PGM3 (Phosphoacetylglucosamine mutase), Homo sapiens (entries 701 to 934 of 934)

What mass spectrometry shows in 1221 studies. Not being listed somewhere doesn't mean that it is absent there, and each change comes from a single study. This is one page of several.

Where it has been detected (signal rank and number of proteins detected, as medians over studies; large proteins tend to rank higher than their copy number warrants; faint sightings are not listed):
OV231 cells  #4600 of 7200 (1 study)

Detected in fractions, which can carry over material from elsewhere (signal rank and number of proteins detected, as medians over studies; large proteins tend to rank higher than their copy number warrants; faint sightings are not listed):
fibroblasts, cytosol (Homo sapiens with Murine respirovirus)  #240 of 5900 (1 study)
fibroblasts, cytosol  #250 of 6100 (1 study)
seminal plasma, extracellular vesicles  #170 of 2200 (1 study)
iPSC-derived astrocytes, culture medium  #320 of 3100 (1 study)
Huh7 cells, cytoplasm  #430 of 5700 (1 study)
HUVEC, culture medium  #410 of 3100 (1 study)
HPDE cells, culture medium  #340 of 2000 (1 study)
pancreatic stellate cells, culture medium  #360 of 2100 (1 study)
engineered vascular tissue, ECM-enriched extract (guanidine)  #720 of 7800 (1 study)
engineered vascular tissue, soluble extract  #770 of 8100 (1 study)
glioblastoma cells, culture medium  #420 of 2300 (2 studies, 410 to 430)
HEK293 cells, culture medium  #440 of 2500 (1 study)
HBEC34-KT cells, culture medium  #630 of 5000 (1 study)
MCF7 cells, extracellular vesicles  #480 of 2600 (1 study)
HEK293 cells, cytosol  #580 of 3500 (1 study)
iPSC-derived astrocytes, extracellular vesicles  #590 of 3600 (1 study)
urine, extracellular vesicles  #420 of 1700 (1 study)
iPSC-derived astrocytes, extracellular vesicles (Homo sapiens with JC polyomavirus)  #640 of 3600 (1 study)
HCT116 cells, cytoplasm  #560 of 2700 (1 study)
LNCaP cells, extracellular vesicles  #670 of 3800 (1 study)
PANC-1 cells, culture medium  #600 of 2800 (1 study)
HEK293 cells, soluble fraction  #740 of 4300 (1 study)
K562 cells, NP-40-soluble fraction  #830 of 5400 (1 study)
HEK293 cells, exported nanoparticle-condensate complexes  #570 of 2500 (1 study)
vascular smooth muscle cells, extracellular vesicles  #720 of 3900 (1 study)
JEG-3 cells, extracellular vesicles (Homo sapiens with Zika virus)  #480 of 1600 (1 study)
MDA-MB-231 cells, cytosol  #780 of 4200 (1 study)
SW480 cells, culture medium  #870 of 5100 (1 study)
Caco-2 cells, culture medium  #550 of 2000 (1 study)
IMR-90 cells, soluble fraction  #1100 of 7100 (1 study)
HEK293F cells, cytosol  #710 of 2900 (1 study)
MDA-MB-231 cells, culture medium  #690 of 2700 (3 studies, 390 to 780)
HCT116 cells, culture medium  #650 of 2400 (1 study)
LS1034 cells, culture medium  #1000 of 5700 (1 study)
foreskin fibroblasts, cytoplasm  #1000 of 5900 (1 study)
Expi293F cells, extracellular vesicles  #740 of 2900 (1 study)
T128 cells, cell surface  #780 of 2800 (1 study)
virions (Human betaherpesvirus 5 with Homo sapiens)  #780 of 2800 (1 study)
pancreatic ductal adenocarcinoma cells, secretome  #840 of 3100 (1 study)
HEK293F cells, cytoplasm  #1200 of 5700 (1 study)
cancer-associated fibroblasts, culture medium  #1000 of 4100 (1 study)
naive pluripotent stem cells, chromatin  #1300 of 5600 (1 study)
colorectal cancer organoids, culture medium  #1100 of 3700 (1 study)
lung cancer cell lines, culture medium  #1100 of 4100 (1 study)
nasal epithelial cells, mucus  #1100 of 4000 (1 study)
angular gyrus, sarkosyl-insoluble fraction  #1200 of 4000 (1 study)
pancreatic cancer cell lines, culture medium  #1200 of 4100 (1 study)
colorectal cancer cell lines, culture medium  #1200 of 4100 (1 study)
LAPC-4 cells, extracellular vesicles  #1600 of 5600 (1 study)
spinal cord, synaptoneurosomes  #1600 of 5500 (1 study)
metastatic melanoma tissue, extracellular vesicles  #1800 of 6000 (1 study)
fibroblasts, organelles (Homo sapiens with Murine respirovirus)  #1900 of 6700 (1 study)

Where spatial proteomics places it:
cytosol  U2OS cells, NCI-H2009 cells, Flp-In 293 cells, HFFF2 cells, HEK293 cells, SGBS adipocytes, SGBS preadipocytes, iPSC-CMs, CFBE41o- cells, A549 cells

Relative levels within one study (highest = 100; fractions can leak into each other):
thyroid cancer cells 100, kidney cancer cell lines 72, soft tissue cancer cell lines 56, pleura cancer cell lines 47, down to upper aerodigestive tract cancer cell lines 24
HCC1419 cells 100, MDA-MB-157 cells 50, HCC1143 cells 44, T47D cells 42, down to HCC38 cells 31
hepatic stellate cells 100, liver sinusoidal endothelial cells 95, hepatocytes 33
foreskin fibroblasts 100, embryoid bodies 57, induced pluripotent stem cells 53
foreskin fibroblasts 100, embryoid bodies 58, embryonic stem cells 54
foreskin fibroblasts 100, embryoid bodies 75, embryonic stem cells 51
PL-21 cells 100, MOLM-13 cells 92, MM6 cells 87, EOL-1 cells 85, down to SIG-M5 cells 15
RPMI-7951 cells 100, G-361 cells 73, SK-MEL-3 cells 63, A375 cells 52, down to SH-4 cells 20
COR-L24 cells 100, SU.86.86 cells 67, TT cells 57, KYSE-270 cells 27
SK-N-AS cells 100, HEK293T cells 54, CAL-33 cells 50, Jurkat cells 10
adipocytes 100, white adipose tissue 54, stromal vascular fraction 28
RPE1 cells 100, HCT116 cells 61, HEK293T cells 57, U2OS cells 53
PLC/PRF/5 cells 100, SNU-387 cells 80, Huh7 cells 62, HepG2 cells 49, down to PH5CH hepatocytes 13
K562 cells 100, A431 cells 91, LPS141 cells 91, NCI-H2030 cells 83, down to Jurkat cells 16
SW1990 cells 100, AsPC-1 cells 65, PANC-1 cells 53, MIA PaCa-2 cells 42, down to HPAC cells 39
HepG2 cells 100, LNCaP cells 41, HEK293 cells 39, GAMG cells 38, down to Jurkat cells 9
PLC/PRF/5 cells 100, SNU-387 cells 80, Huh7 cells 62, HepG2 cells 49, down to PH5CH-LTm cells 11
pancreatic stellate cells 100, PANC-1 and stellate cell co-culture 48, PANC-1 cells 37
pancreatic stellate cells 100, PANC-1 and stellate cell co-culture 54, PANC-1 cells 47
SK-OV-3 cells 100, KURAMOCHI cells 81, ES-2 cells 65, CaOV3 cells 62, down to OVSAHO cells 22
fractions of neural stem cells: cytosol 100, whole 88, nucleus 18
K562 cells 100, MOLM-16 cells 40, NOMO-1 cells 30
fractions of HEK293T cells: whole 100, microsomes 68, REEP5-positive ER membrane vesicles 54

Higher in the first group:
22Rv1 prostate cancer cells vs benign RWPE-1 cells, both in MEM, in human 22Rv1 prostate cancer cells vs human RWPE-1 benign prostate epithelial cells: 1.7x (n=3)
dBET6-resistant vs parental, in human A1847 ovarian cancer cells: 2.2x (n=4)
Crohn's disease affected area vs control, in ascending colon biopsies from pediatric patients: 1.6x (n=32)
EBV infection (4 days) vs uninfected, in primary B cells isolated from human peripheral blood and cultured: 1.3x (n=3)
EBV infection (7 days) vs uninfected, in primary B cells isolated from human peripheral blood and cultured: 1.6x (n=3)
EBV infection (14 days) vs uninfected, in primary B cells isolated from human peripheral blood and cultured: 2.1x (n=3)
EBV infection (28 days) vs uninfected, in primary B cells isolated from human peripheral blood and cultured: 2.4x (n=3)
c9+FTLD-TDP vs healthy control, in brain tissue from human donors: 1.6x (n=10)
BT-549 triple-negative breast cancer cells vs non-tumorigenic MCF-10A cells, in human BT-549 breast cancer cells vs human MCF-10A breast epithelial cells: 1.9x (n=9)
SARS-CoV-2 infection (24 h) vs mock, in human Calu-3 cells: 1.6x (n=3)
day 43 vs day 0 of differentiation, in human cerebral organoids derived from stem cells: 1.4x (n=4)
day 70 vs day 0 of differentiation, in human cerebral organoids derived from stem cells: 1.8x (n=4)
day 120 vs day 0 of differentiation, in human cerebral organoids derived from stem cells: 2.4x (n=4)
L37AY40A mutant anastellin (30 µM, 24 h) vs untreated, in conditioned basal media from primary human coronary artery smooth muscle cells: 1.8x (n=3)
embryoid body differentiation vs undifferentiated stem cells, in embryoid bodies differentiated from human HS980 embryonic stem cells vs human HS980 embryonic stem cells: 1.5x (n=3)
Barrett's esophagus vs normal esophagus, in esophageal biopsies from humans: 1.9x (n=5)
TGFB1 (10 ng/mL, 48 h) vs untreated, in human HCCLM3 hepatocellular carcinoma cells: 1.5x (n=3)
auxin-induced UPF1 depletion (24 h) vs DMSO, in human HCT116 cells with auxin-inducible degron-tagged UPF1: 1.5x (n=4)
GTPBP8 knockout vs wild type, in mitochondria isolated from human HEK293 cells: 2x (n=3)
COX6B1 knockout vs wild type, in human HEK293 cells: 1.5x (n=3)
MG132 vs DMSO in cysteine-free medium, in human HEK293T cells: 2x (n=4)
day 12 of hepatogenic differentiation vs day 0 undifferentiated, in human induced pluripotent stem cells undergoing hepatogenic differentiation: 4.7x (n=4)
day 12 of HC3X differentiation vs day 0 undifferentiated, in human induced pluripotent stem cells undergoing hepatogenic differentiation: 4.3x (n=4)
day 20 of HC3X differentiation vs day 0 undifferentiated, in human induced pluripotent stem cells undergoing hepatogenic differentiation: 4x (n=4)
PSTK knockout vs wild type, both treated with BSO, in human HT-1080 cells: 1.5x (n=5)
25 µM mitragynine (24 h) vs DMSO vehicle, in human HT-29 colorectal adenocarcinoma cells: 3.1x (n=5)
50 µM mitragynine (24 h) vs DMSO vehicle, in human HT-29 colorectal adenocarcinoma cells: 2x (n=5)
ionizing radiation-induced senescence vs proliferating cells, in human hTERT RPE-1 retinal pigment epithelial cells: 1.8x (n=4)
dengue virus 2 infection vs mock, in empty-vector control cells, in human Huh7.5 hepatoma cells transduced with lentivirus: 1.9x (n=5)
day 7 vs day 0 of differentiation, in human imBMEP-A immortalized bone marrow erythroid progenitor cells: 2.1x (n=8)
induced hepatocytes vs iPSCs, both control, in induced hepatocytes differentiated from human iPSCs in culture vs human induced pluripotent stem cells: 2.9x (n=5)
iPSC-derived endothelial cells (day 21) vs undifferentiated iPSCs, in human iPSC-derived endothelial cells vs human induced pluripotent stem cells: 3.2x (n=3)
day 17 of differentiation vs day 0, in human induced pluripotent stem cells differentiated into keratinocytes in culture: 1.7x (n=5)
day 3 vs day 0 of doxycycline-induced NGN3 differentiation, in human NGN3-inducible iPSC-derived neurons (NGN3m line) differentiated in culture: 1.7x (n=3)
day 21 of differentiation vs day 0 iPSCs, in human Ff-I01 iPSCs differentiated into hepatocyte-like cells in 2D culture: 3.2x (n=3)
LIN28A overexpression vs empty vector, in human K562 cells stably transduced with a lentiviral vector: 1.4x (n=3)
day 34 vs day 22 of differentiation, in kidney organoids differentiated from human induced pluripotent stem cells: 1.7x (n=3)
hepatocellular carcinoma vs intrahepatic cholangiocarcinoma on normal liver, in fresh-frozen tumour tissue from patients with liver or bile duct cancers: 1.9x (n=6)
LNCaP prostate cancer cells vs benign RWPE-1 cells, both in MEM, in human LNCaP prostate cancer cells vs human RWPE-1 benign prostate epithelial cells: 2.1x (n=3)
10 nM R1881 vs ethanol vehicle, in human LNCaP cells grown in charcoal-stripped serum medium: 3.4x (n=3)
TGF-β1 (10 days) vs untreated, in human MCF10A cells: 2.9x (n=2)
long-term estrogen-deprived (LTED) vs parental, both serum-starved and unstimulated, in human MCF7 breast cancer cells: 2.2x (n=3)
long-term estrogen-deprived (LTED) cells in their own estrogen-free medium vs parental cells in normal medium, in human MCF7 breast cancer cells: 1.7x (n=3)
long-term estrogen deprivation vs parental regular medium, in human MCF7 breast cancer cells: 1.8x (n=3)
palbociclib (7 days) vs DMSO, in serum-containing medium, in human MDA-MB-231 breast cancer cells: 1.7x (n=2)
palbociclib (7 days) vs DMSO, serum-free medium for the last 24 h, in human MDA-MB-231 breast cancer cells: 1.6x (n=3)
palbociclib (7 days) vs DMSO, in serum-free culture medium of human MDA-MB-231 breast cancer cells: 1.5x (n=3)
MDA-MB-231 triple-negative breast cancer cells vs non-tumorigenic MCF-10A cells, in human MDA-MB-231 breast cancer cells vs human MCF-10A breast epithelial cells: 1.5x (n=9)
radioresistant vs parental (radiosensitive), in human MDA-MB-231 triple-negative breast cancer cells: 1.5x (n=3)
doxycycline-induced CDS2 knockout vs DMSO vehicle, in human OMM2.5 uveal melanoma cells expressing Cas9 with a doxycycline-inducible CDS2 sgRNA: 1.3x (n=3)
RMC-7977 (168 h) vs DMSO, in human PANC-1 pancreatic cancer cells: 1.5x (n=3)
JWJ-01-306 (5 days) vs DMSO, in human pancreatic ductal adenocarcinoma cells: 2.2x (n=3)
sotorasib plus JWJ-01-306 vs sotorasib alone (5 days), in human pancreatic ductal adenocarcinoma cells: 1.8x (n=3)
5 uM brequinar (7 days) vs DMSO, in human PaTu-8902 pancreatic cancer cells: 1.4x (n=3)
PC3 prostate cancer cells vs benign RWPE-1 cells, both in MEM, in human PC3 prostate cancer cells vs human RWPE-1 benign prostate epithelial cells: 3x (n=3)
day 8 vs day 0 of neuronal induction, 2D culture, in human ReNcell neural stem cells differentiated into neurons: 1.8x (n=2)
day 18 vs day 0 of neuronal induction, 2D culture, in human ReNcell neural stem cells differentiated into neurons: 1.7x (n=2)
day 3 vs day 0 of neuronal induction, 3D culture, in human ReNcell neural stem cells differentiated into neurons: 1.3x (n=2)
day 8 vs day 0 of neuronal induction, 3D culture, in human ReNcell neural stem cells differentiated into neurons: 1.4x (n=2)
day 18 vs day 0 of neuronal induction, 3D culture, in human ReNcell neural stem cells differentiated into neurons: 1.4x (n=2)
palbociclib 6 days vs 2 days, in human RPE1 cells arrested in G1 with palbociclib: 1.4x (n=3)
palbociclib alone (enlarged) vs palbociclib plus Torin1 for 6 days, in human RPE1 cells arrested in G1 with palbociclib: 1.4x (n=3)
10 µM TBBPA vs DMSO (8 days), in in vitro differentiated human SGBS adipocytes: 1.8x (n=4)
10-fold excess cysteine vs complete medium (24 h), in human SKBR3 cells: 1.6x (n=3)
postoperative leakage vs no leakage, day 1 after surgery, in postoperative abdominal drain fluid from patients after pancreatic surgery: 1.5x (n=14)
hypoxia vs normoxia, both at pH 6.4, in human SW1222 colorectal cancer cells: 1.6x (n=3)
acidic pH 6.4 vs pH 7.4, both in hypoxia, in human SW1222 colorectal cancer cells: 1.6x (n=3)
SW620 vs SW480 cells, in human SW620 colorectal adenocarcinoma cells vs human SW480 colorectal adenocarcinoma cells: 1.3x (n=3)
semantic dementia vs non-demented controls, in laser-microdissected grey matter of temporal cortex from human post-mortem brain: 2x (n=22)
early-onset Alzheimer's disease vs age-matched cognitively unimpaired younger controls, in post-mortem middle temporal lobe grey matter from human donors: 2.1x (n=11)

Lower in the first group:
long-term zinc treatment vs untreated, in human 22Rv1 prostate cancer cells: 1.5x (n=3)
term vs second trimester gestation, in extracellular vesicles isolated from human amniotic fluid: 2.5x (n=6)
HIV-1 and SARS-CoV-2 co-infection vs mock, in primary human brain astrocytes cultured from healthy cortical tissue: 1.5x (n=3)
adipogenic differentiation (14 days) vs undifferentiated, in human bone marrow-derived mesenchymal stromal cells expanded in culture: 2.1x (n=5)
STM METTL3 inhibitor vs DMSO, in cultured human cells: 1.3x (n=4)
60 days of differentiation vs undifferentiated stem cells, in human neocortex-derived neuroepithelial stem cell cultures: 1.6x (n=3)
rosiglitazone vs solvent control, in adipocytes differentiated in culture from stromal vascular fraction cells of human subcutaneous adipose tissue: 1.5x (n=7)
orthochromatic stage vs polychromatophilic stage, in FACS-sorted erythroid cells from in vitro differentiation of human CD34+ hematopoietic stem and progenitor cells: 4.3x (n=4)
neoplastic parenchyma vs histologically healthy acinar parenchyma, in microdissected parenchymal regions of pancreas from pancreatic ductal adenocarcinoma patients: 1.6x (n=9)
HNF4A DNA-binding domain deletion vs wild type, at day 9, in hepatic progenitor cells (day 9 of differentiation) derived from human embryonic stem cells: 1.6x (n=4)
HCMV infection (72 h) vs mock, in wild-type cells, in human HFF-1 foreskin fibroblasts: 1.5x (n=4)
MG132 (from 2 h after infection) vs no MG132, in vaccinia virus infection at 12 h, in human HFFF-TERT fibroblasts: 1.4x (n=3)
iPSC 201B7 vs parental dermal fibroblasts, in human induced pluripotent stem cells 201B7 vs human dermal fibroblasts HDF1388 in culture: 2.8x (n=3)
day 60 vs day 5 of maturation, wild type, in human iPSC-derived cardiomyocytes: 2.2x (n=3)
day 21 of neuronal differentiation vs undifferentiated iPSCs, in human KOLF2.1J iPSCs differentiated into neurons in culture: 1.7x (n=5)
day 28 of neuronal differentiation vs undifferentiated iPSCs, in human KOLF2.1J iPSCs differentiated into neurons in culture: 1.7x (n=5)
day 5 vs day 3 of doxycycline-induced NGN3 differentiation, in human NGN3-inducible iPSC-derived neurons (NGN3m line) differentiated in culture: 1.9x (n=3)
day 7 of differentiation vs day 0 iPSCs, in human Ff-I01 iPSCs differentiated into hepatocyte-like cells in 2D culture: 1.6x (n=3)
day 9 of differentiation vs day 0 iPSCs, in human Ff-I01 iPSCs differentiated into hepatocyte-like cells in 2D culture: 1.4x (n=3)
lymphocyte-rich hepatocellular carcinoma vs adjacent normal tissue, in formalin-fixed paraffin-embedded liver tissue from patients with hepatocellular carcinoma: 1.6x (n=13)
hepatocellular carcinoma tumor vs adjacent non-tumorous liver, in immune cell-depleted cell pellets (tumor, hepatocyte and stromal cells) from liver tissue of patients with hepatocellular carcinoma: 3.2x (n=29)
radioresistant OE33R vs parental radiosensitive OE33P, in human OE33 oesophageal adenocarcinoma cells: 2.1x (n=4)
acinar cell carcinoma vs normal, in formalin-fixed paraffin-embedded pancreas tissue from people: 2.4x (n=9)
pancreatoblastoma vs normal, in formalin-fixed paraffin-embedded pancreas tissue from people: 3.3x (n=9)
pancreatic ductal adenocarcinoma vs normal, in formalin-fixed paraffin-embedded pancreas tissue from people: 4.1x (n=9)
JNJ-64619178 plus indisulam (96 h) vs DMSO, in human PSN1 pancreatic cancer cells: 1.5x (n=8)
2 days after wounding vs 1 day after wounding, in full-thickness skin biopsies from leg wounds of healthy older adults: 1.3x (n=14)
leiomyosarcoma vs undifferentiated pleomorphic sarcoma, in formalin-fixed paraffin-embedded soft tissue sarcoma tumours from patients: 1.6x (n=10)
periprosthetic joint infection vs non-infectious arthroplasty failure, in sonicate fluid from arthroplasty components removed at revision surgery from people: 1.8x (n=24)
temozolomide for 6 days vs untreated, in human U251 glioblastoma cells under continuous temozolomide treatment: 1.5x (n=5)
TBXT-inhibiting DARPin D4 vs control DARPin E3_5, both with non-targeting sgRNA, in human UM-Chor1 chordoma cells expressing Cas9: 1.6x (n=3)

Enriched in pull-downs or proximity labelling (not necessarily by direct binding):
3xFLAG-AMBRA1 pull-down vs 3xFLAG alone, in anti-FLAG pull-downs from human BT-12 atypical teratoid rhabdoid tumor cells: 2.4x (n=5)
3xFLAG-AMBRA1 pull-down vs 3xFLAG alone, both with pevonedistat, in anti-FLAG pull-downs from human BT-16 atypical teratoid rhabdoid tumor cells: 2.5x (n=5)
3xFLAG-AMBRA1 pull-down vs 3xFLAG alone, both with pevonedistat, in anti-FLAG pull-downs from human CHLA-266 atypical teratoid rhabdoid tumor cells: 2.4x (n=5)
full-length RNPS1-UltraID vs NLS-UltraID control, in streptavidin pull-downs of biotinylated proteins from human HEK293 Flp-In T-REx cells expressing Myc-UltraID constructs: quantified only in RNPS1 full-length (n=4)
FLAG-RhoA induced with doxycycline vs no doxycycline, in anti-FLAG pull-downs from human HEK293 cells stably expressing Gαq with doxycycline-inducible FLAG-RhoA: 5x (n=3)
HA-CCDC127 pull-down vs mock, both in FAM136A knockout cells, in anti-HA immunoprecipitates from human HEK293 Flp-In T-REx FAM136A knockout cells grown on glucose: quantified only in HA-CCDC127 (n=4)
TwinStrep-AMPK alpha1 pull-down vs vector control pull-down, in Strep affinity pull-downs from human HEK293T cells: quantified only in AMPK alpha1 bait (n=3)
ARL6IP1-FAM134B heterodimer (V1-ARL6IP1/V2-FAM134B) pull-down vs Venus control, in GFP-Trap pull-downs from human HEK293T cells transiently expressing split-Venus constructs: quantified only in Heterodimer (n=3)
HSP27 immunoprecipitation vs beads-only control, in anti-HSP27 immunoprecipitations from human PC-3 prostate cancer cells: 5.7x (n=3)
Flag-Tet2CD pull-down vs empty vector pull-down, in anti-FLAG pull-downs from human SW480 colon cancer cells: quantified only in SW480 Tet2CD (n=3, technical repeats)

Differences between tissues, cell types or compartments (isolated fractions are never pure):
embryonal carcinoma cells vs foreskin fibroblasts, in Homo sapiens: 1.7x lower (n=3)
primary adipocytes vs stromal vascular fraction, in Homo sapiens: 3.6x higher (n=7)
density fraction 4 (endo-lysosomal-enriched EVs) vs fraction 1 (plasma membrane-enriched EVs), in extracellular vesicles isolated by density gradient from postmortem brain tissue of individuals with Alzheimer's disease: 2.2x lower (n=8)
density fraction 7 (mitochondria-enriched EVs) vs fraction 4 (endo-lysosomal-enriched EVs), in extracellular vesicles isolated by density gradient from postmortem brain tissue of individuals with Alzheimer's disease: 1.7x lower (n=8)
density fraction 8 vs fraction 1, in extracellular vesicles isolated by density gradient from postmortem brain tissue of individuals with Alzheimer's disease: 3.3x lower (n=5)
immune-enriched vs tumor-enriched cellular neighborhood, in archival FFPE triple-negative breast cancer tissue, laser-microdissected cellular neighborhoods: 2.2x higher (n=4)
cancer-associated fibroblasts vs cancer cell lines, in Homo sapiens: 2.8x higher (n=3)
nucleus vs cytosol, resting cells, in Homo sapiens CD4+ T cells: 3.6x lower (n=3)
membrane/organelle fraction vs cytosol, resting cells, in Homo sapiens CD4+ T cells: 3x lower (n=3)
isolated cerebral vessels vs bulk cortical tissue, in cortical brain tissue of healthy adult humans: 4.2x lower (n=4)
nucleus vs cytoplasm in mock-infected cells, in Homo sapiens cultured cells: 2.1x lower (n=4)
cultured fibroblasts vs cultured keratinocytes, in Homo sapiens: 2.8x higher (n=5)
supermeres vs extracellular vesicle pellet, 3D culture, in conditioned medium of human DiFi colorectal cancer cells: 3.8x lower (n=3)
embryonic stem cells vs foreskin fibroblasts, in Homo sapiens: 2x lower (n=3)
fibroblasts vs iPSCs, in Homo sapiens: 1.9x higher (n=3)
foreskin fibroblasts vs H9 embryonic stem cells, in Homo sapiens: 1.9x higher (n=3)
foreskin fibroblasts vs HS980 embryonic stem cells, in Homo sapiens: 2x higher (n=3)
nuclear vs cytoplasmic fraction, mock-infected, in Homo sapiens foreskin fibroblasts: 6.9x lower (n=3)
nuclear fraction vs cytoplasmic fraction, in Homo sapiens HEK293F cells: 7.1x lower (n=4)
microsomes vs cell lysate, in human HEK293T cells expressing cleavable epitope-tagged REEP5: 1.4x lower (n=3)
microsomes vs cell lysate, in human HEK293T cells expressing cleavable epitope-tagged SEC61b: 1.5x lower (n=3)
HepG2 cells vs PH5CH hepatocytes, in Homo sapiens: 3.7x higher (n=3)
HLE cells vs PH5CH hepatocytes, in Homo sapiens: 1.8x higher (n=3)
HUVECs vs iPSCs, in Homo sapiens: 2.2x higher (n=3)
neurites vs somata, wild-type ZNF804A, in Homo sapiens iPSC-derived cortical neurons: 1.8x higher (n=5)
KURAMOCHI vs OVSAHO cells, in Homo sapiens: 3.6x higher (n=6)
KURAMOCHI vs NIHOVCAR3 cells, in Homo sapiens: 2.4x higher (n=6)
extracellular vesicle fraction vs soluble factor fraction, in serum-free conditioned medium of human MRC5 lung fibroblasts: 4.5x lower (n=5)
nucleus vs whole cell input, in human neural stem cells: 4.3x lower (n=4)
nucleus vs cytosol, in human neural stem cells: 5.2x lower (n=4)
hSYN1::dTomato+ neurons vs SOX2::EGFP+ progenitors at day 40, in Homo sapiens: 1.3x lower (n=3)
hSYN1::dTomato+ neurons vs SOX2::EGFP+ progenitors at day 60, in Homo sapiens: 1.5x lower (n=3)
hSYN1::dTomato+ neurons vs SOX2::EGFP+ progenitors at day 90, in Homo sapiens: 1.5x lower (n=3)
hSYN1::dTomato+ neurons vs SOX2::EGFP+ progenitors at day 120, in Homo sapiens: 1.4x lower (n=3)
islets vs exocrine tissue, non-pregnant, in Homo sapiens: 2.8x lower (n=6)
PC3 vs 22RV1 cells, both vehicle controls in full medium, in Homo sapiens: 3.6x higher (n=2)
skull vs pelvis, in Homo sapiens: 1.5x higher (n=15)
white matter vs cortex in control brain, in laser-microdissected formalin-fixed post-mortem human brain tissue: 2.8x higher (n=3)

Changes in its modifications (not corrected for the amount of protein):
K350 acetylation (O95394): HDAC3 knockout with catalytically inactive HDAC3 vs wild type, in human HAP1 cells: 1.5x lower (n=3)
K354 acetylation (O95394): HDAC3 knockout with catalytically inactive HDAC3 vs wild type, in human HAP1 cells: 1.7x lower (n=3)
S229 and/or S233 phosphorylation (O95394): 30 min anti-IgM stimulation vs unstimulated, both with DMSO solvent, in human BL-2 Burkitt lymphoma cells: 1.8x higher (n=2)
S498 phosphorylation (O95394): 10% serum (10 min) vs untreated, in human BT-474 cells: 7.8x lower (n=4)
S64 phosphorylation (O95394): HBSS starvation (1 h) vs fed DMEM, in human A549 cells: 3.7x higher (n=6)
S64 phosphorylation (O95394): lapatinib (24 h) vs DMSO, in human OE19 oesophageal adenocarcinoma cells: 2.1x lower (n=3)
S64 phosphorylation (O95394): vvDD-IL2 vaccinia virus infection vs mock, in human PANC-1 pancreatic carcinoma cells: 1.4x lower (n=4)
T62 phosphorylation (O95394): HBSS starvation (1 h) vs fed DMEM, in human A549 cells: 9x higher (n=6)